Microtubule-associated futsch-like protein (At5g62550), Arabidopsis thaliana

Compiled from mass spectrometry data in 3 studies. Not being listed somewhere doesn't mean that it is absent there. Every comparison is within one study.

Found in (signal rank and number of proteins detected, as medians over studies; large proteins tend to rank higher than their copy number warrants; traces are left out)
• mature pollen	rank 2100 of 3700 (1 study)

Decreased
• 72 h white light vs 0 h (etiolated) — whole seedlings of Arabidopsis thaliana Col-0 grown 3 days in the dark — 1.9x (n=3)

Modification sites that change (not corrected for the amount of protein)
• S103 phosphorylation (AT5G62550): phosphate vs phosphate-starved — Arabidopsis thaliana suspension cell cultures — 7.6x higher (n=4)
• S99 phosphorylation (AT5G62550): phosphate vs phosphate-starved — Arabidopsis thaliana suspension cell cultures — 15x higher (n=4)